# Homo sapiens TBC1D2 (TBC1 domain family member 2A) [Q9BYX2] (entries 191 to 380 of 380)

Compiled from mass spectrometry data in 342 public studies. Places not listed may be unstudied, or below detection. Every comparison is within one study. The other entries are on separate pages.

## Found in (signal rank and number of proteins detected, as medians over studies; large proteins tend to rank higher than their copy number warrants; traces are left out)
Mono-Mac-6 cells: no. 3500 of 6000 (1 study)
RKO cells: no. 3500 of 5900 (1 study)
NCI-H1975 cells: no. 4000 of 7900 (1 study)
DAOY cells: no. 3500 of 5900 (2 studies, 3200 to 3900)
SIG-M5 cells: no. 3500 of 5800 (1 study)
metastatic pancreatic ductal adenocarcinoma tumor: no. 3800 of 7000 (1 study)
N/TERT-1 keratinocytes: no. 3800 of 6900 (1 study)
HMC3 cells: no. 4100 of 8200 (1 study)
head and neck squamous cell carcinoma tumor: no. 4400 of 9200 (1 study)
SK-BR-3 cells: no. 3400 of 5600 (1 study)
neutrophils: no. 3300 of 5000 (1 study)
giant cell tumor of bone cells: no. 3900 of 7000 (1 study)
BJ-5ta cells: no. 3800 of 6400 (1 study)
HCT116 cells: no. 3900 of 6700 (13 studies, middle half 3600 to 4600)
MCF7 cells: no. 4000 of 7300 (8 studies, middle half 3800 to 5000)
colon: no. 3600 of 5800 (2 studies, 2700 to 4500)
HFF-1 cells: no. 3500 of 5400 (3 studies, 1900 to 4400)
HepG2 cells: no. 3800 of 6200 (3 studies, 2100 to 6400)
VL-17A cells: no. 3800 of 6100 (1 study)
endothelial colony forming cells: no. 4400 of 8300 (1 study)
GP2d cells: no. 3800 of 6200 (1 study)
H441 cells: no. 4300 of 7700 (2 studies, 3900 to 4700)
T47D cells: no. 3800 of 5800 (2 studies, 2900 to 4600)
intestinal organoid monolayers (Homo sapiens with microbial community): no. 4000 of 6300 (1 study)
osteosarcoma cells: no. 4200 of 7100 (1 study)
PNT1A cells: no. 3700 of 5300 (1 study)
LNCaP cells: no. 4000 of 6300 (1 study)
HEK293 cells: no. 5200 of 11000 (1 study)
AML cells: no. 3800 of 5700 (1 study)
Jurkat cells: no. 4600 of 8400 (3 studies, 2600 to 5600)
UT-7 cells: no. 3900 of 5900 (1 study)
Kasumi-1 cells: no. 3900 of 5900 (1 study)
SaOS-2 cells: no. 4300 of 7000 (1 study)
OCI-AML3 cells: no. 4000 of 6000 (1 study)
KYSE-270 cells: no. 4700 of 8300 (1 study)
Calu-3 cells (Homo sapiens with Severe acute respiratory syndrome coronavirus 2): no. 4400 of 7400 (1 study)
TIG-3 cells: no. 4200 of 6700 (1 study)
MM1 cells: no. 4000 of 5900 (1 study)
embryonic stem cells: no. 5000 of 9000 (1 study)
NCI-H2030 cells: no. 4100 of 6200 (1 study)
PL-21 cells: no. 4000 of 5700 (1 study)
induced pluripotent stem cells: no. 4500 of 7200 (1 study)
SNU-423 cells: no. 4300 of 6600 (1 study)
valve interstitial cells: no. 4600 of 7600 (1 study)
kidney endothelial cells: no. 4900 of 8500 (1 study)
BT-474 cells: no. 4500 of 7300 (2 studies, 3300 to 5700)
iPSC-derived retinal pigment epithelium: no. 4600 of 7600 (1 study)
MM6 cells: no. 4100 of 5900 (1 study)
lung endothelial cells: no. 5000 of 8500 (1 study)
K029A cells: no. 4400 of 6600 (1 study)
OCI-AML2 cells: no. 4200 of 6100 (1 study)
A375 cells: no. 4800 of 7600 (2 studies, 4300 to 5200)
Huh7 cells: no. 5000 of 8600 (2 studies, 3400 to 6700)
brain endothelial cells: no. 5100 of 8500 (1 study)
HT-29 cells: no. 5000 of 8300 (4 studies, 3200 to 5900)
SK-MEL-28 cells: no. 5800 of 11000 (1 study)
colon organoids: no. 4800 of 7400 (1 study)
hepatic stellate cells: no. 4500 of 6400 (1 study)
melanoma: no. 4900 of 7300 (1 study)
mobilized peripheral blood CD34+ cells: no. 5300 of 8300 (1 study)
ovarian tumor: no. 5000 of 7300 (3 studies, 3100 to 5400)
BLM cells: no. 5200 of 7700 (1 study)
leukemic stem/progenitor cells: no. 5300 of 7800 (1 study)
cardiac endothelial cells: no. 5700 of 8400 (1 study)
liver endothelial cells: no. 5700 of 8400 (1 study)
LPS141 cells: no. 5700 of 8200 (1 study)
cultured cancer cells: no. 5700 of 8300 (1 study)
aortic endothelial cells: no. 5900 of 8600 (1 study)
PC-3 cells: no. 6200 of 9000 (1 study)
embryoid bodies: no. 6500 of 9500 (1 study)

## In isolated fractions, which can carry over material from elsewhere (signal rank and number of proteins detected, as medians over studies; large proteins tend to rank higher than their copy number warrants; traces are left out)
fibroblasts, cytosol: no. 1000 of 6100 (1 study)
fibroblasts, cytosol (Homo sapiens with Murine respirovirus): no. 1100 of 5900 (1 study)
fibroblasts, organelles (Homo sapiens with Murine respirovirus): no. 1700 of 6700 (1 study)
fibroblasts, organelles: no. 1800 of 6700 (1 study)

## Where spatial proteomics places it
cytosol: NCI-H727 cells, SGBS preadipocytes

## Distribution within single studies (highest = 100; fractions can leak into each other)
pleura cancer cell lines 100, kidney cancer cell lines 59, thyroid cancer cells 47, upper aerodigestive tract cancer cell lines 29, down to haematopoietic and lymphoid cancer cell lines 7
BT-549 cells 100, HCC1937 cells 92, HCC1954 cells 60, SK-BR-3 cells 54, down to HCC1569 cells 31
BT-549 cells 100, MDA-MB-231 cells 92, HCC1937 cells 60, MDA-MB-468 cells 57, down to HCC1599 cells 31
foreskin fibroblasts 100, induced pluripotent stem cells 15, embryoid bodies 9
HT-29 cells 100, induced pluripotent stem cells 28, RKO cells 23
foreskin fibroblasts 100, embryoid bodies 25, embryonic stem cells 23
foreskin fibroblasts 100, embryoid bodies 40, embryonic stem cells 26
A-498 cells 100, ACHN cells 33, Caki-2 cells 27, Caki-1 cells 11
TALL-104 cells 100, COG-LL-394h cells 80, A3 cells 70, CCRF-CEM cells 66, down to SUP-B15 cells 19
CAL-33 cells 100, HEK293T cells 31, SK-N-AS cells 18, Jurkat cells 16
RPE1 cells 100, HCT116 cells 25, U2OS cells 19, HEK293T cells 5
A431 cells 100, NCI-H1975 cells 90, NCI-H2030 cells 76, MCF7 cells 47, down to K562 cells 21
SW1990 cells 100, Panc 10.05 cells 99, HPAC cells 71, AsPC-1 cells 26, down to MIA PaCa-2 cells 1
fractions of MDA-MB-231 cells: blebbisomes 100, small extracellular vesicles 99, motile vesicles 95, large extracellular vesicles 34

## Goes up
MDM2 knockout vs non-targeting control, both infected with SARS-CoV-2 — human A549 lung adenocarcinoma cells expressing ACE2 and H2B-mRFP, infected with SARS-CoV-2 — 1.6x (n=4)
bleomycin (60 ug/mL, 72 h) vs DMSO control — human A549 lung adenocarcinoma cells — 1.6x (n=5)
dexamethasone (1 µM, 48 h) vs untreated — human A549 lung adenocarcinoma cells — 1.8x (n=4)
cisplatin vs dimethylformamide vehicle — human A549 lung carcinoma cells — 2.1x (n=5)
osteogenic induction for 14 days vs growth medium (day 0), mock control cells — human ASC/TERT1 adipose-derived mesenchymal stem cells carrying an empty vector — 2.7x (n=3)
osteogenic induction for 14 days vs growth medium (day 0), control shRNA cells — human ASC/TERT1 adipose-derived mesenchymal stem cells carrying a control shRNA vector — 2.3x (n=3)
triple-negative breast tumor vs matched adjacent non-tumor tissue — surgically resected breast tissue from patients with triple-negative breast cancer — 3.3x (n=9)
20 µM E2 vs untreated — human BT474 breast cancer cells — 1.9x (n=4)
BT-549 triple-negative breast cancer cells vs non-tumorigenic MCF-10A cells — human BT-549 breast cancer cells vs human MCF-10A breast epithelial cells — 1.7x (n=9)
SARS-CoV-2 infection (24 h) vs mock — human Calu-3 cells — 1.5x (n=3)
differentiated cells vs stem cells — differentiated epithelial cells of human colon organoids grown in vitro vs stem cells of human colon organoids grown in vitro — 1.5x (n=3)
FBL knockdown vs scrambled control, 96 h — cultured human cells — 1.3x (n=3)
embryoid body differentiation vs undifferentiated stem cells — embryoid bodies differentiated from human HS980 embryonic stem cells vs human HS980 embryonic stem cells — 1.5x (n=3)
gefitinib-resistant HCC827/GR vs parental HCC827 — human HCC827 lung adenocarcinoma cells — 1.9x (n=3)
NCGC-6782 (1 µM, 24 h) vs DMSO — human HT-1080 cells — 2.7x (n=4)
replicative senescent vs proliferative — NP-40-soluble fraction of human IMR90 lung fibroblasts — 1.6x (n=4)
replicative senescent vs proliferative, both ATP-supplemented — NP-40-soluble fraction of human IMR90 lung fibroblasts — 1.6x (n=4)
replicative senescence vs proliferative — human IMR90 lung fibroblasts — 1.7x (n=4)
replicative senescence vs proliferative, both treated with 8 uM Bortezomib for 4 h — human IMR90 lung fibroblasts — 1.7x (n=4)
day 1 vs day 0 of neuronal differentiation — H9 human embryonic stem cells differentiating into induced neurons by NGN2 induction — 1.6x (n=2)
day 2 vs day 0 of neuronal differentiation — H9 human embryonic stem cells differentiating into induced neurons by NGN2 induction — 1.6x (n=2)
day 4 vs day 0 of neuronal differentiation — H9 human embryonic stem cells differentiating into induced neurons by NGN2 induction — 1.5x (n=2)
day 8 vs day 0 of neuronal differentiation — H9 human embryonic stem cells differentiating into induced neurons by NGN2 induction — 1.4x (n=2); this study has 2 more such comparisons
day 17 of differentiation vs day 0 — human induced pluripotent stem cells differentiated into keratinocytes in culture — 3.8x (n=5)
apical-out suspension culture vs Matrigel culture, both in differentiation medium for 6 days — human jejunal enteroids derived from adult stem cells — 11x (n=4)
M2 macrophages vs monocytes — monocyte-derived myeloid cells from healthy human blood donors vs monocytes from healthy human blood donors — 1.9x (n=3)
TGF-β1 (10 days) vs untreated — human MCF10A cells — 1.3x (n=2)
long-term estrogen-deprived (LTED) cells in their own estrogen-free medium vs parental cells in normal medium — human MCF7 breast cancer cells — 2.3x (n=3)
long-term estrogen deprivation vs parental regular medium — human MCF7 breast cancer cells — 2.1x (n=3)
palbociclib (7 days) vs DMSO, in serum-containing medium — human MDA-MB-231 breast cancer cells — 1.7x (n=2)
palbociclib (7 days) vs DMSO, serum-free medium for the last 24 h — human MDA-MB-231 breast cancer cells — 1.7x (n=3)
MDA-MB-231 triple-negative breast cancer cells vs non-tumorigenic MCF-10A cells — human MDA-MB-231 breast cancer cells vs human MCF-10A breast epithelial cells — 2.2x (n=9)
CAF-induced MDSC vs immature dendritic cells — monocyte-derived myeloid cells from healthy human blood donors — 3.3x (n=3)
EZH2 inhibitor vs DMSO — human OCI-Ly18 diffuse large B cell lymphoma cells — 1.6x (n=4)
day 59 duct-like organoids vs day 13 pancreatic progenitors — pancreatic cells differentiated in vitro from human embryonic stem cell line HUES8 — 1.9x (n=3)
12 h after enzymatic dissociation vs undissociated monolayer — human induced pluripotent stem cell-derived retinal pigment epithelium monolayers — 1.8x (n=3)
48 h after enzymatic dissociation vs undissociated monolayer — human induced pluripotent stem cell-derived retinal pigment epithelium monolayers — 2.8x (n=3)
FLCN knockout vs FLCN wild-type — human RPTEC/TERT1 renal proximal tubular epithelial cells — 2x (n=3)
10 µM TBBPA vs DMSO (8 days) — in vitro differentiated human SGBS adipocytes — 2x (n=4)
10 µM TCBPA vs DMSO (8 days) — in vitro differentiated human SGBS adipocytes — 1.8x (n=4)
MZ1-resistant vs parental — human SUM159 breast cancer cells — 1.5x (n=4)
hypoxia vs normoxia, both at pH 7.4 — human SW1222 colorectal cancer cells — 1.7x (n=3)
Nutlin-3a (24 h) vs DMSO, in parental cells — human U2OS osteosarcoma cells — 2.5x (n=10)
Nutlin-3a (24 h) vs DMSO, in RFX7 knock-out cells — human U2OS osteosarcoma cells — 2.1x (n=10)

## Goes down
22Rv1 prostate cancer cells vs benign RWPE-1 cells, both in MEM — human 22Rv1 prostate cancer cells vs human RWPE-1 benign prostate epithelial cells — quantified only in RWPE-1 MEM (n=3)
dBET6-resistant vs parental — human A1847 ovarian cancer cells — 2.6x (n=4)
thalidomide-degrader-resistant vs parental — human A1847 ovarian cancer cells — 6.4x (n=4)
SARS-CoV-2 infection vs mock — primary human brain astrocytes cultured from healthy cortical tissue — 1.4x (n=3)
HIV-1 and SARS-CoV-2 co-infection vs mock — primary human brain astrocytes cultured from healthy cortical tissue — 1.6x (n=3)
adipogenic differentiation (14 days) vs undifferentiated — human bone marrow-derived mesenchymal stromal cells expanded in culture — quantified only in MSC (n=5)
ERRα shRNA knockdown vs control shRNA — human Caki-1 clear cell renal carcinoma cells — 2.8x (n=3)
embryoid bodies vs iPSCs — embryoid bodies differentiated from human hi12 iPSCs vs human hi12 induced pluripotent stem cells — 1.7x (n=3)
Barrett's esophagus vs normal esophagus — esophageal biopsies from humans — 3.6x (n=5)
miR-34a vs negative control siRNA — human HEK293T cells — 1.6x (n=5)
abasic-modified miR-34a vs negative control siRNA — human HEK293T cells — 1.4x (n=5)
PSTK knockout vs wild type, both treated with BSO — human HT-1080 cells — 1.9x (n=5)
DMAG-17 (3 days) vs untreated — proliferative early-passage human IMR90 lung fibroblasts — 1.7x (n=3)
serum starvation (0.01% FBS, 1 day) vs complete medium — proliferative early-passage human IMR90 lung fibroblasts — 1.8x (n=3)
iPSC 201B7 vs parental dermal fibroblasts — human induced pluripotent stem cells 201B7 vs human dermal fibroblasts HDF1388 in culture — 4.1x (n=3)
erdafitinib-resistant vs parental — human JMSU1 bladder cancer cells — 1.7x (n=3)
chronic BRAF-inhibitor resistant vs parental, both DMSO-treated — human K029A melanoma cells — 1.5x (n=3)
differentiation day 1 (24 h) vs proliferating myoblasts (day -1) — immortalized human KM155C25 skeletal muscle satellite cells — 1.4x (n=3)
differentiation day 2 (48 h) vs proliferating myoblasts (day -1) — immortalized human KM155C25 skeletal muscle satellite cells — 1.6x (n=3)
differentiation day 3 (72 h) vs proliferating myoblasts (day -1) — immortalized human KM155C25 skeletal muscle satellite cells — 1.8x (n=3)
differentiation day 4 (96 h) vs proliferating myoblasts (day -1) — immortalized human KM155C25 skeletal muscle satellite cells — 1.9x (n=3)
LNCaP prostate cancer cells vs benign RWPE-1 cells, both in MEM — human LNCaP prostate cancer cells vs human RWPE-1 benign prostate epithelial cells — 4.9x (n=3)
large cell neuroendocrine carcinoma vs adenocarcinoma — early-stage non-small cell lung cancer tumours — 1.4x (n=10)
M1 polarization (LPS + IFN-gamma) vs M2 polarization (IL-4 + IL-13) — in vitro polarized macrophages derived from blood monocytes of healthy donors — 1.8x (n=3)
day 10 vs day 1 of differentiation, without IGF1 — primary human myotubes differentiated in culture from skeletal muscle myoblasts in serum-free medium — 2x (n=4)
day 10 vs day 1 of differentiation, with IGF1 — primary human myotubes differentiated in culture from skeletal muscle myoblasts in serum-free medium — 2.6x (n=4)
500 nM brequinar (7 days) vs DMSO — human PaTu-8902 pancreatic cancer cells — 1.8x (n=3)
5 uM brequinar (7 days) vs DMSO — human PaTu-8902 pancreatic cancer cells — 1.7x (n=3)
PC3 prostate cancer cells vs benign RWPE-1 cells, both in MEM — human PC3 prostate cancer cells vs human RWPE-1 benign prostate epithelial cells — 3.2x (n=3)

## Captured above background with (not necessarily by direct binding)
CAR-BirA BioID vs control construct — streptavidin pull-downs from human 16HBE bronchial epithelial cells — quantified only in CAR-BirA (n=4)
OPTN-BirA* pull-down vs BirA* alone — streptavidin pull-downs from human hTERT RPE-1 cells after biotin labelling — 3.6x (n=2)
OPTN E50K-BirA* pull-down vs BirA* alone — streptavidin pull-downs from human hTERT RPE-1 cells after biotin labelling — 3.2x (n=2)

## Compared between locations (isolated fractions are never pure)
nucleus vs cytosol, resting cells — Homo sapiens CD4+ T cells — 3.1x lower (n=3)
membrane/organelle fraction vs cytosol, resting cells — Homo sapiens CD4+ T cells — 2.2x lower (n=3)
fibroblasts vs iPSCs — Homo sapiens — 6.3x higher (n=3)
foreskin fibroblasts vs H9 embryonic stem cells — Homo sapiens — 4.3x higher (n=3)
foreskin fibroblasts vs HS980 embryonic stem cells — Homo sapiens — 3.9x higher (n=3)
immortalized HCMEC/D3 cells vs primary HBMVEC — Homo sapiens — 2.5x higher (n=3)
HT-29 cells vs iPSCs — Homo sapiens — 3.5x higher (n=3)
extracellular vesicles vs whole cell lysate — Homo sapiens trophectoderm stem cells — 1.7x higher (n=6)

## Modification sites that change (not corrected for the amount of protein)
S40 phosphorylation (Q9BYX2): okadaic acid vs untreated — human retinal pigment epithelial cells — 5.3x higher (n=3)
S436 phosphorylation (Q9BYX2): 10% serum (10 min) vs untreated — human cardiac myocytes (HCM) in culture — 3.3x higher (n=4)
S436 phosphorylation (Q9BYX2): DYRK1A(WT)-SFB overexpression vs parental — human RPE-1 retinal pigment epithelial cells — 1.9x lower (n=4)
S436 phosphorylation (Q9BYX2): kinase-dead DYRK1A(K188R)-SFB vs wild-type DYRK1A-SFB overexpression — human RPE-1 retinal pigment epithelial cells — 2.1x higher (n=4)
S436 phosphorylation (Q9BYX2): LB-100 (4 µM, 12 h) vs untreated — human SW-480 colorectal adenocarcinoma cells — 2.7x higher (n=4)
S915 phosphorylation (Q9BYX2): brigatinib (2.5 µM, 24 h) vs untreated — human OVCAR-8 ovarian cancer cells — 1.7x lower (n=3)
S920 phosphorylation (Q9BYX2): cisplatin for 24 h vs untreated, V5-CT45 cells — human OVCAR5 ovarian cancer cells — 1.7x lower (n=4)
S920 phosphorylation (Q9BYX2): SCF (8 min) vs untreated — human skin-derived mast cells cultured from skin — 5x lower (n=3)
S920 phosphorylation (Q9BYX2): SCF (30 min) vs untreated — human skin-derived mast cells cultured from skin — 7.3x lower (n=3)
S920 phosphorylation (Q9BYX2): SCF (8 min) vs untreated — human skin-derived mast cells cultured from foreskin tissue — 5x lower (n=3)
S920 phosphorylation (Q9BYX2): SCF (30 min) vs untreated — human skin-derived mast cells cultured from foreskin tissue — 7.3x lower (n=3)
S920 phosphorylation (Q9BYX2): LB-100 (4 µM, 12 h) vs untreated — human SW-480 colorectal adenocarcinoma cells — 1.7x lower (n=4)
T186 phosphorylation (Q9BYX2): 10% serum (10 min) vs untreated — human DLD-1 cells — 2.6x higher (n=4)
T186 phosphorylation (Q9BYX2): SCF (8 min) vs untreated — human skin-derived mast cells cultured from skin — quantified only in SCF 8 min (n=3)
T186 phosphorylation (Q9BYX2): SCF (30 min) vs untreated — human skin-derived mast cells cultured from skin — quantified only in SCF 30 min (n=3)
T186 phosphorylation (Q9BYX2): SCF (8 min) vs untreated — human skin-derived mast cells cultured from foreskin tissue — quantified only in SCF 8 min (n=3)
T186 phosphorylation (Q9BYX2): SCF (30 min) vs untreated — human skin-derived mast cells cultured from foreskin tissue — quantified only in SCF 30 min (n=3)